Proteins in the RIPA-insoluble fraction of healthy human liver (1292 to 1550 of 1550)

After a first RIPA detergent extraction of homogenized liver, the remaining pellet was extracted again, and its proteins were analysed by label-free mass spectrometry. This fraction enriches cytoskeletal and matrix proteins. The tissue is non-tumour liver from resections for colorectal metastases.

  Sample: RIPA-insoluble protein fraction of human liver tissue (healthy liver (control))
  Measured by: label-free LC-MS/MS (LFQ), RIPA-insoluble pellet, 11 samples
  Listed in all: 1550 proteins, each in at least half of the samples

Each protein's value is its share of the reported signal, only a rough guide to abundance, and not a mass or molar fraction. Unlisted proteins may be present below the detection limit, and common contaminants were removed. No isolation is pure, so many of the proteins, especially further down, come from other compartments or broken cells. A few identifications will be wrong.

gene	amount (ppm)	found in	annotated in
MYL3	26	6/11	
FKBP4	26	7/11	cytoplasm and cytosol
SEPSECS	26	6/11	cytoplasm
PCNA	26	8/11	nucleus
OPTN	26	10/11	cytoplasm and perinuclear region
NES	26	9/11	
CDA	25	6/11	
GMPPA	25	7/11	cytoplasm
BCO2	25	7/11	mitochondrion
TMED10	25	11/11	endoplasmic reticulum and Golgi
PSMB4	25	9/11	cytoplasm and nucleus
ARVCF	25	6/11	cell junction and adherens junction
ABCC6	25	8/11	basal cell membrane and basolateral cell membrane
MRPL24	25	9/11	mitochondrion
AMBP	25	7/11	secreted and endoplasmic reticulum
DCTN4	25	7/11	cytoplasm and cytoskeleton
PSMD3	25	9/11	
TECR	24	7/11	endoplasmic reticulum
TMED9	24	7/11	endoplasmic reticulum and Golgi
TTLL12	24	7/11	cytoplasm and midbody
RARS1	24	6/11	cytoplasm and cytosol
CORO1C	24	9/11	cell membrane and cell projection
MRPL46	24	7/11	mitochondrion
PSMD7	24	11/11	
NUCB1	24	7/11	Golgi and cytoplasm
STIP1	24	8/11	cytoplasm and nucleus
MAP2K3	24	8/11	
PALMD	24	9/11	cytoplasm and cell projection
SLC39A7	23	8/11	endoplasmic reticulum and Golgi
BCKDHB	23	7/11	mitochondrion
UBA5	23	6/11	cytoplasm and nucleus
DDX19B	23	6/11	cytoplasm and nucleus
BCAP31	23	11/11	endoplasmic reticulum
NDUFS8	23	7/11	mitochondrion
UBA1	23	10/11	cytoplasm and mitochondrion
TARS2	23	9/11	mitochondrion
PLPBP	23	10/11	
CYP2D6/CYP2D7	23	6/11	endoplasmic reticulum and microsome membrane
UGT1A4	23	8/11	endoplasmic reticulum
SKP1	23	8/11	
STT3B	23	11/11	endoplasmic reticulum
EFHD1	23	7/11	mitochondrion
LHPP	22	9/11	cytoplasm and nucleus
QARS1	22	10/11	cytoplasm and cytosol
DNAJB1	22	10/11	cytoplasm and nucleus
BSG	22	6/11	melanosome and cell membrane
ZYX	22	7/11	cytoplasm and cytoskeleton
MACROH2A1	22	7/11	nucleus and chromosome
GPT	22	7/11	cytoplasm
DIAPH1	22	10/11	cell membrane and cell projection
CCAR2	22	8/11	nucleus and cytoplasm
SACM1L	22	6/11	endoplasmic reticulum and Golgi
RCN1	22	8/11	endoplasmic reticulum
RNF14	22	7/11	cytoplasm and nucleus
PTMA	22	9/11	nucleus
FERMT2	22	8/11	cytoplasm and cell cortex
TAGLN	21	6/11	cytoplasm
GRIPAP1	21	8/11	early endosome membrane and recycling endosome membrane
GPHN	21	10/11	postsynaptic cell membrane and cell membrane
RETSAT	21	6/11	endoplasmic reticulum
RPS19	21	11/11	cytoplasm and nucleus
MECP2	21	8/11	nucleus
TRA2A	21	9/11	nucleus
IARS1	21	7/11	cytoplasm and cytosol
PAFAH1B1	21	7/11	cytoplasm and cytoskeleton
DPYSL3	21	8/11	cytoplasm and cell projection
CNBP	21	7/11	nucleus and cytoplasm
HLA-DRB1	21	8/11	cell membrane and endoplasmic reticulum
GUK1	21	6/11	photoreceptor inner segment and cytoplasm
EIF3G	21	8/11	cytoplasm and nucleus
GARS1	21	10/11	cytoplasm and cell projection
HP1BP3	21	10/11	nucleus and chromosome
SUN2	20	7/11	nucleus and endosome membrane
ZBTB20	20	6/11	nucleus
ILVBL	20	9/11	endoplasmic reticulum
ABCA6	20	6/11	Golgi
GNAS	20	8/11	cell membrane and apical cell membrane
PSMB5	20	7/11	cytoplasm and nucleus
CRYM	20	6/11	cytoplasm
PLIN2	20	8/11	membrane and lipid droplet
CMA1	20	6/11	secreted and cytoplasmic granule
TTC36	20	7/11	
PEX19	20	6/11	cytoplasm and peroxisome
EFHD2	20	7/11	membrane raft
HSPA4	20	6/11	cytoplasm
CYP3A4	20	7/11	endoplasmic reticulum and microsome membrane
CYP3A7	20	7/11	endoplasmic reticulum and microsome membrane
GRPEL1	19	7/11	mitochondrion
PZP	19	7/11	secreted
GLS2	19	6/11	mitochondrion
PRKAB2	19	11/11	
G3BP2	19	6/11	cytoplasm and stress granule
LRP1	19	9/11	cell membrane and membrane
SAFB2	19	6/11	cytoplasm and nucleus
RAB35	19	9/11	cell membrane and membrane
CD163	19	10/11	secreted and cell membrane
SNRNP200	19	6/11	nucleus
AHCYL1/AHCYL2	18	9/11	endoplasmic reticulum and cytoplasm
ANKRD28	18	8/11	nucleus and nucleoplasm
SCO2	18	6/11	mitochondrion
MTIF2	18	7/11	mitochondrion
APOA2	18	8/11	secreted
SORBS3	18	6/11	cell junction and cytoplasm
DNAJB11	18	8/11	endoplasmic reticulum
GOLGA2	18	7/11	Golgi and endoplasmic reticulum
RNASE2	18	7/11	lysosome and cytoplasmic granule
PHKG2	18	7/11	
SEC24B	18	6/11	cytoplasmic vesicle and copii-coated vesicle membrane
SPCS2	18	9/11	endoplasmic reticulum
PHF5A	18	6/11	nucleus
ZC3H11A	18	7/11	nucleus
NCKAP1	17	7/11	cell membrane and cell projection
ARGLU1	17	7/11	nucleus and chromosome
WDR37	17	6/11	cytoplasm and nucleus
LIMA1	17	7/11	cytoplasm and cell junction
KIF5B	17	8/11	cytoplasm and cytoskeleton
PHKA2	17	6/11	cell membrane
OPA1	17	10/11	mitochondrion
SLK	17	10/11	cytoplasm
NSUN2	17	6/11	nucleus and nucleolus
AIG1	17	10/11	cell membrane
ATP1B1	17	11/11	cell membrane and apical cell membrane
NDUFA7	17	11/11	mitochondrion
PGD	17	6/11	cytoplasm
MPRIP	17	7/11	cytoplasm and cytoskeleton
PTPN6	17	8/11	cytoplasm and nucleus
CSRP2	17	6/11	nucleus
ST13/ST13P4/ST13P5	17	10/11	cytoplasm
HKDC1	17	7/11	cytoplasm and mitochondrion
MYO5B	17	6/11	cytoplasm
TOR1AIP1	17	7/11	nucleus
GSTT1	17	6/11	cytoplasm
SRRT	16	9/11	nucleus and nucleoplasm
OXSR1	16	10/11	cytoplasm
UNC45A	16	6/11	cytoplasm and perinuclear region
PPIG	16	6/11	nucleus
AKAP9	16	6/11	Golgi and cytoplasm
ANGPTL6	16	8/11	secreted
RPL10A	16	11/11	cytoplasm
UQCRH/UQCRHL	16	8/11	mitochondrion
ENG	16	6/11	cell membrane
VAPB	16	8/11	endoplasmic reticulum
NUDT6	16	7/11	cytoplasm and nucleus
DDOST	16	9/11	endoplasmic reticulum
EIF3A	16	11/11	cytoplasm
ABLIM1	16	6/11	cytoplasm and cytoskeleton
TM7SF2	15	6/11	microsome membrane and endoplasmic reticulum
TACO1	15	6/11	mitochondrion
ERC1	15	8/11	cytoplasm and cytoskeleton
MOGS	15	7/11	endoplasmic reticulum
DPM3	15	8/11	endoplasmic reticulum
CDK5RAP3	15	9/11	endoplasmic reticulum and cytoplasm
FTSJ3	15	6/11	nucleus and nucleolus
KPNB1	15	9/11	cytoplasm and nucleus
SF3B1	15	6/11	nucleus
SERPINA3	15	8/11	secreted
TRIM22	15	6/11	cytoplasm and nucleus
ANXA11	15	6/11	cytoplasm and melanosome
PGRMC2	15	10/11	membrane and nucleus
LTF	15	10/11	secreted and cytoplasmic granule
LUC7L3	15	6/11	nucleus
NUP88	15	6/11	nucleus and nuclear pore complex
AOC3	15	6/11	cell membrane
TNC	15	9/11	secreted and extracellular space
PPCS	15	6/11	
TPP2	14	6/11	cytoplasm and nucleus
SPP2	14	6/11	secreted
S100A10	14	7/11	
PDXK	14	9/11	cytoplasm and cytosol
ESYT1	14	6/11	endoplasmic reticulum and cell membrane
SYNM	14	9/11	cytoplasm and cytoskeleton
SRP68	14	6/11	cytoplasm and nucleus
VCAN	14	9/11	secreted and extracellular space
UGT1A6	14	6/11	microsome and endoplasmic reticulum
RSL1D1	14	9/11	nucleus and nucleolus
BASP1	14	7/11	cell membrane and cell projection
HMGN2	14	10/11	nucleus and cytoplasm
TMED2	14	6/11	cytoplasmic vesicle membrane and cytoplasmic vesicle
SHTN1	14	6/11	perikaryon and cell projection
COX6B1	14	8/11	mitochondrion
TMED7	14	9/11	endoplasmic reticulum and Golgi
DDRGK1	13	10/11	endoplasmic reticulum
EIF3B	13	6/11	cytoplasm and stress granule
ERCC5	13	6/11	nucleus and chromosome
UQCRQ	13	10/11	mitochondrion
SDF2L1	13	6/11	endoplasmic reticulum
INF2	13	7/11	cytoplasm and perinuclear region
SHPK	13	6/11	cytoplasm
TGFB1I1	13	6/11	cell junction and focal adhesion
HGH1	13	6/11	
DDAH2	13	7/11	cytoplasm and mitochondrion
LTA4H	13	7/11	cytoplasm
CCT7	12	10/11	cytoplasm
HNF4A	12	6/11	nucleus
EARS2	12	6/11	mitochondrion
RPL5	12	10/11	cytoplasm and nucleus
SCRN2	12	6/11	
UBXN4	12	11/11	endoplasmic reticulum and nucleus
YARS2	12	7/11	mitochondrion
CELF1	12	10/11	nucleus and cytoplasm
FAF2	12	7/11	cytoplasm and lipid droplet
MPO	12	6/11	lysosome
APEX1	12	6/11	nucleus and nucleolus
H6PD	12	6/11	endoplasmic reticulum
TES	11	6/11	cytoplasm and cell junction
CORO1A	11	6/11	cytoplasm and cytoskeleton
RPS5	11	7/11	cytoplasm and nucleus
SDF4	11	6/11	Golgi and cytoplasm
TNNI2	11	7/11	
PTPN23	11	6/11	nucleus and cytoplasm
LBR	11	6/11	nucleus and endoplasmic reticulum
SERBP1	11	6/11	cytoplasm and nucleus
GCN1	11	6/11	cytoplasm
HACD2	11	8/11	endoplasmic reticulum
SUB1	11	8/11	nucleus
NDUFS4	11	7/11	mitochondrion
ALDH18A1	10	8/11	mitochondrion
C8A	10	6/11	secreted and target cell membrane
SEC11C	10	6/11	endoplasmic reticulum
CPOX	10	8/11	mitochondrion
THEM6	10	7/11	secreted
UGT1A1	10	8/11	endoplasmic reticulum and cytoplasm
FN3KRP	9.8	7/11	
COX5A	9.7	7/11	mitochondrion
GIMAP4	9.5	9/11	cytoplasm and cytosol
RNF213	9	7/11	cytoplasm and cytosol
ASPH	9	9/11	endoplasmic reticulum and sarcoplasmic reticulum membrane
STUB1	8.9	6/11	cytoplasm and nucleus
SNX9	8.8	6/11	cytoplasmic vesicle membrane and cell membrane
CALU	8.8	9/11	endoplasmic reticulum and Golgi
ATP6V1G1	8.7	6/11	apical cell membrane
RALB	8.7	6/11	cell membrane and midbody
SCARB2	8.1	7/11	lysosome
SYAP1	8.1	8/11	cytoplasm and perinuclear region
NDUFA12	8.1	7/11	mitochondrion
CLINT1	7.7	7/11	cytoplasm and perinuclear region
CYBB	7.7	9/11	cell membrane
EIF3C/EIF3CL	7.5	6/11	cytoplasm
XRCC5	7.5	10/11	nucleus and nucleolus
SFXN2	7.3	6/11	mitochondrion
AKR1B1	7.1	7/11	cytoplasm
F13A1	6.7	8/11	cytoplasm and secreted
LAMB1	6.7	8/11	secreted and extracellular space
FOLR2	6.6	7/11	cell membrane and secreted
CPA3	6.4	6/11	cytoplasmic vesicle and secretory vesicle
LACTB	6.3	8/11	mitochondrion
FIS1	5.8	7/11	mitochondrion and peroxisome
TXLNA	5.7	6/11	
SLC25A11	5.6	7/11	mitochondrion
PHPT1	5.4	7/11	cytoplasm
XYLB	5.3	7/11	
STAU1	5	6/11	cytoplasm and rough endoplasmic reticulum
KCMF1	4.6	6/11	cytoplasm and late endosome
VWF	4.2	7/11	secreted and extracellular space
SSB	4.1	6/11	nucleus
HMGB2	3.3	7/11	nucleus and chromosome
COL12A1	2.5	6/11	secreted and extracellular space
ANPEP	2	10/11	cell membrane
VAPA	1.6	6/11	endoplasmic reticulum and cell membrane